Title: Kidney proteome of wild rufous-collared sparrows (Zonotrichia capensis) from the Azapa site, Atacama desert, Chile [1-165 of 663]

This sample is kidney tissue from adult rufous-collared sparrows caught at the Azapa site in the Atacama desert region of northern Chile. The birds were wild-caught as part of a comparison of kidney proteomes between two desert locations, and the digests were analysed by bottom-up LC-MS/MS. Identifications rely largely on the white-throated sparrow protein annotation, a close relative.

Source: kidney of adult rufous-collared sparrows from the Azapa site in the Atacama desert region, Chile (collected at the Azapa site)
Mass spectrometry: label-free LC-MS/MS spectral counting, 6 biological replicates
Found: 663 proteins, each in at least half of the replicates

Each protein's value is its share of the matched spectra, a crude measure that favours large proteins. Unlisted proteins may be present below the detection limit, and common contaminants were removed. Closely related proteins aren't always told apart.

1. AIL33486.1  3.7%
2. AIL33616.1  2.4%
3. AIL33720.1  1.8%
4. XP_005495222.1 serum albumin  1.7%
5. XP_005490962.1 60 kDa heat shock protein, mitochondrial  1.3%
6. XP_005495448.1 fructose-bisphosphate aldolase B  1.2%
7. XP_005486118.1 glyceraldehyde-3-phosphate dehydrogenase  1.2%
8. XP_005493859.1 alpha-enolase  1.2%
9. XP_005488734.1 aconitate hydratase, mitochondrial isoform X2  1.2%
10. XP_005487470.1 actin, cytoplasmic 1  1.1%
11. XP_005490190.1 ATP synthase subunit alpha, mitochondrial  0.87%
12. XP_005497767.1 ATP synthase subunit beta, mitochondrial, partial  0.81%
13. XP_014128222.1 malate dehydrogenase, mitochondrial  0.81%
14. XP_005489103.1 phosphoenolpyruvate carboxykinase, cytosolic  0.81%
15. XP_005484620.1 phosphoglycerate kinase 1  0.77%
16. XP_005491734.1 catalase  0.72%
17. XP_014125036.1 spectrin alpha chain, non-erythrocytic 1 isoform X1  0.7%
18. XP_005486649.1  0.68%
19. XP_014130142.1 heat shock cognate 71 kDa protein  0.64%
20. XP_014121830.1 triosephosphate isomerase, partial  0.61%
21. XP_014126809.1 stress-70 protein, mitochondrial  0.6%
22. XP_005482610.1 acetyl-CoA acetyltransferase, mitochondrial  0.6%
23. XP_005479864.1 methylmalonate-semialdehyde dehydrogenase [acylating], mitochondrial  0.6%
24. XP_005485476.1 cytochrome b-c1 complex subunit 1, mitochondrial  0.59%
25. XP_005484191.1 isocitrate dehydrogenase  0.58%
26. XP_005489432.1 malate dehydrogenase, cytoplasmic  0.57%
27. XP_014129382.1 trifunctional enzyme subunit beta, mitochondrial  0.57%
28. XP_005490922.1 ornithine aminotransferase, mitochondrial  0.56%
29. XP_005496644.1 trifunctional enzyme subunit alpha, mitochondrial  0.55%
30. XP_014124697.1 3-ketoacyl-CoA thiolase, mitochondrial  0.54%
31. XP_005496584.1 peptidyl-prolyl cis-trans isomerase A  0.54%
32. XP_005489871.1 fructose-1,6-bisphosphatase 1  0.53%
33. XP_014123059.1 electron transfer flavoprotein subunit alpha, mitochondrial  0.52%
34. XP_005485518.2 transketolase  0.51%
35. XP_014131110.1 glutamate dehydrogenase 1, mitochondrial  0.51%
36. XP_014125176.1 aspartate aminotransferase, mitochondrial  0.51%
37. XP_005492311.1 4-trimethylaminobutyraldehyde dehydrogenase  0.51%
38. XP_005482271.1  0.5%
39. XP_005495457.1 medium-chain specific acyl-CoA dehydrogenase, mitochondrial  0.5%
40. XP_005497639.2 isocitrate dehydrogenase  0.49%
41. XP_005487692.1  0.49%
42. XP_005491787.1 transitional endoplasmic reticulum ATPase  0.47%
43. XP_005482997.1 succinate dehydrogenase [ubiquinone] flavoprotein subunit, mitochondrial  0.47%
44. XP_005482998.1 fumarate hydratase, mitochondrial  0.47%
45. XP_005484206.1 NADH-ubiquinone oxidoreductase 75 kDa subunit, mitochondrial  0.46%
46. XP_005480351.1 vimentin isoform X2  0.46%
47. XP_014128596.1 ADP/ATP translocase 3  0.46%
48. XP_014125262.1 10 kDa heat shock protein, mitochondrial  0.45%
49. XP_005491062.1 Na(+)/H(+) exchange regulatory cofactor NHE-RF3 isoform X2  0.45%
50. XP_005481947.1 dihydrolipoyl dehydrogenase, mitochondrial  0.45%
51. XP_005492744.1 cytoplasmic aconitate hydratase  0.44%
52. XP_005492327.1 peroxiredoxin-6  0.44%
53. XP_005489616.1 peroxisomal bifunctional enzyme  0.43%
54. XP_005488615.1 myosin-9  0.43%
55. XP_005484744.1 hydroxyacyl-coenzyme A dehydrogenase, mitochondrial  0.42%
56. XP_005483287.2 heat shock protein HSP 90-alpha  0.41%
57. XP_005482270.2 peroxiredoxin-1  0.41%
58. XP_005481539.1 voltage-dependent anion-selective channel protein 2  0.41%
59. XP_014122780.1 cytochrome b-c1 complex subunit 2, mitochondrial  0.4%
60. XP_005485540.1  0.39%
61. XP_005491482.1 3-ketoacyl-CoA thiolase, peroxisomal  0.39%
62. XP_005487814.1 fatty acid-binding protein, brain  0.39%
63. XP_005481960.1  0.39%
64. XP_005479591.1 carbonic anhydrase 2 isoform X1  0.38%
65. XP_005485516.1 choline dehydrogenase, mitochondrial  0.38%
66. XP_005488035.1 sulfotransferase 1C1-like  0.38%
67. XP_005495785.1  0.38%
68. XP_005494816.1 nucleoside diphosphate kinase  0.38%
69. XP_005487390.2 LOW QUALITY PROTEIN: acyl-coenzyme A synthetase ACSM4, mitochondrial-like  0.38%
70. XP_005491599.1 aldehyde dehydrogenase, mitochondrial  0.38%
71. XP_005490352.1 sorbitol dehydrogenase  0.36%
72. XP_005489599.1 serotransferrin  0.36%
73. XP_005491209.1  0.35%
74. XP_014121355.1 filamin-B  0.34%
75. XP_005480953.1 3-hydroxyisobutyrate dehydrogenase, mitochondrial  0.34%
76. XP_005495041.2 glutathione S-transferase kappa 1  0.34%
77. XP_005490908.2 succinyl-CoA ligase  0.34%
78. XP_005481233.1 phosphoglycerate mutase 1  0.33%
79. XP_014131061.1 vinculin  0.33%
80. XP_005491999.2 78 kDa glucose-regulated protein  0.33%
81. XP_005496073.2 protein disulfide-isomerase A3  0.33%
82. XP_005497398.2 enoyl-CoA hydratase, mitochondrial  0.33%
83. XP_005490304.1 ezrin  0.32%
84. XP_014127207.1 fructose-bisphosphate aldolase C, partial  0.32%
85. XP_005493483.1 superoxide dismutase  0.32%
86. XP_014123949.1 acyl-coenzyme A thioesterase 5  0.32%
87. XP_005494734.1  0.32%
88. XP_005494131.1 peroxisomal acyl-coenzyme A oxidase 1 isoform X2  0.32%
89. XP_014125208.1 MICOS complex subunit MIC60  0.32%
90. XP_005491883.1 tubulin beta-4B chain isoform X1  0.31%
91. XP_005496483.2 ATP synthase subunit O, mitochondrial  0.31%
92. XP_005488491.2 peroxisomal multifunctional enzyme type 2  0.31%
93. XP_014127066.1 short-chain specific acyl-CoA dehydrogenase, mitochondrial  0.3%
94. XP_014128785.1 aflatoxin B1 aldehyde reductase member 2  0.3%
95. XP_005489687.1 retinal dehydrogenase 1  0.3%
96. XP_005486168.1 sodium/potassium-transporting ATPase subunit alpha-1  0.29%
97. XP_005479579.1 calbindin  0.29%
98. XP_005485539.1 alpha/beta hydrolase domain-containing protein 14B  0.29%
99. XP_005491486.1  0.28%
100. XP_005493678.1 hydroxymethylglutaryl-CoA synthase, mitochondrial  0.28%
101. XP_005480929.1 cytochrome c  0.28%
102. XP_005479538.1 ribonuclease UK114  0.28%
103. XP_005493005.1 protein deglycase DJ-1  0.27%
104. XP_005494843.2 acyl-CoA synthetase family member 2, mitochondrial  0.27%
105. XP_005486379.2 electron transfer flavoprotein-ubiquinone oxidoreductase, mitochondrial  0.26%
106. XP_005497344.2 elongation factor 2  0.26%
107. XP_005488471.1 pyruvate dehydrogenase E1 component subunit beta, mitochondrial  0.26%
108. XP_005481248.1 aspartate aminotransferase, cytoplasmic  0.26%
109. XP_014127200.1 D-3-phosphoglycerate dehydrogenase  0.25%
110. XP_014128775.1  0.25%
111. XP_005492587.1 glucose-6-phosphate isomerase  0.25%
112. XP_005492942.1 sideroflexin-1 isoform X1  0.25%
113. XP_005492469.1 NADH dehydrogenase [ubiquinone] 1 alpha subcomplex subunit 9, mitochondrial  0.24%
114. XP_014128845.1 glutathione S-transferase-like  0.24%
115. XP_005483323.1 creatine kinase B-type isoform X1  0.24%
116. XP_005491989.1 gelsolin isoform X2  0.24%
117. XP_005496578.1  0.23%
118. XP_005494256.2 adenosylhomocysteinase  0.23%
119. XP_005479522.1 polyadenylate-binding protein 1  0.23%
120. XP_005486222.1 sodium/potassium-transporting ATPase subunit beta-1  0.22%
121. XP_005488149.1 superoxide dismutase  0.22%
122. XP_014127080.1 phosphatidylethanolamine-binding protein 1  0.22%
123. XP_005489931.1 thioredoxin-dependent peroxide reductase, mitochondrial  0.22%
124. XP_005496926.1 glycine N-acyltransferase-like protein 3  0.22%
125. XP_005489062.1 ES1 protein homolog, mitochondrial  0.21%
126. XP_005480871.1 cytochrome c oxidase subunit NDUFA4  0.21%
127. XP_005483052.1 mitochondrial amidoxime reducing component 2  0.21%
128. XP_014128037.1 endoplasmin  0.21%
129. XP_014130307.1 2,4-dienoyl-CoA reductase, mitochondrial  0.21%
130. XP_014128057.1 histone H1.01  0.21%
131. XP_005492781.1 L-lactate dehydrogenase B chain  0.2%
132. XP_005495491.1 transgelin  0.2%
133. XP_005484462.1 pyruvate dehydrogenase E1 component subunit alpha, somatic form, mitochondrial  0.2%
134. XP_005492925.2 ATP synthase F(0) complex subunit B1, mitochondrial  0.2%
135. XP_005479853.1 dihydrolipoyllysine-residue succinyltransferase component of 2-oxoglutarate dehydrogenase complex, mitochondrial  0.2%
136. XP_005488631.1  0.2%
137. XP_005484681.1 alcohol dehydrogenase 1-like  0.2%
138. XP_014124831.1 pyruvate kinase PKM  0.2%
139. XP_005497664.1 selenium-binding protein 1, partial  0.2%
140. XP_014127030.1 alpha-aminoadipic semialdehyde dehydrogenase  0.19%
141. XP_005488885.1 succinyl-CoA:3-ketoacid coenzyme A transferase 1, mitochondrial  0.19%
142. XP_014128072.1 isovaleryl-CoA dehydrogenase, mitochondrial  0.19%
143. XP_005487024.1 long-chain specific acyl-CoA dehydrogenase, mitochondrial  0.19%
144. XP_005492741.1 methylcrotonoyl-CoA carboxylase beta chain, mitochondrial  0.19%
145. XP_005488819.1 talin-1  0.19%
146. XP_005482894.2 aldose reductase-like isoform X1  0.18%
147. XP_014128668.1 protein disulfide-isomerase  0.18%
148. XP_005479981.1  0.18%
149. XP_005483645.1 voltage-dependent anion-selective channel protein 1  0.18%
150. XP_005490344.1 tropomyosin alpha-1 chain isoform X9  0.18%
151. XP_005482433.1 succinyl-CoA ligase  0.18%
152. XP_014124510.1  0.18%
153. XP_005490137.1 cytochrome b-c1 complex subunit Rieske, mitochondrial  0.18%
154. XP_014122688.1 propionyl-CoA carboxylase alpha chain, mitochondrial isoform X1  0.17%
155. XP_005482331.1 carnitine O-palmitoyltransferase 2, mitochondrial  0.17%
156. XP_005486422.1 40S ribosomal protein S3a  0.17%
157. XP_005482097.1 lipoamide acyltransferase component of branched-chain alpha-keto acid dehydrogenase complex, mitochondrial  0.17%
158. XP_014123054.1 isocitrate dehydrogenase  0.17%
159. XP_005486846.1 spectrin beta chain, non-erythrocytic 1  0.17%
160. XP_005487016.1 3-hydroxyisobutyryl-CoA hydrolase, mitochondrial  0.17%
161. XP_005489058.1 pyridoxal kinase isoform X1  0.17%
162. XP_005488878.1  0.17%
163. XP_014127852.1 ATP synthase subunit gamma, mitochondrial  0.16%
164. XP_005485521.2 glutathione peroxidase 1  0.16%
165. XP_005480796.1 histone H2A.J  0.16%

Much of the list is mitochondrial, spanning ATP synthase, Krebs cycle and fatty acid oxidation enzymes, along with the gluconeogenic enzymes phosphoenolpyruvate carboxykinase and fructose-1,6-bisphosphatase 1. Na(+)/H(+) exchange regulatory cofactor NHE-RF3, a brush-border scaffold of the proximal tubule, also ranks high. Serum albumin comes from blood within the tissue.